**Schizosaccharomyces pombe SPCC162.02c – Uncharacterized protein C162.02c [O74419]**

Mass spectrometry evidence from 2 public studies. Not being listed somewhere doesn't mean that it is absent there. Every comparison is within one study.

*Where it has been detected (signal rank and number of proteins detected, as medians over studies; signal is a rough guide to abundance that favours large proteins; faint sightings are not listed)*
* cultured cells — no. 820 of 2400 (2 studies, 420 to 1200)

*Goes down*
* thiamine (3 h, slp1 repression) vs no thiamine (3 h), in fission yeast p41-nmt1:slp1 cells grown in EMM: 1.9x (n=4)
* thiamine (4 h, slp1 repression) vs 0 h, in fission yeast p41-nmt1:slp1 cells grown in EMM: 2.1x (n=4)
* thiamine (5 h, slp1 repression) vs 0 h, in fission yeast p41-nmt1:slp1 cells grown in EMM: 2.3x (n=4)
* thiamine (6 h, slp1 repression) vs 0 h, in fission yeast p41-nmt1:slp1 cells grown in EMM: 2.1x (n=4)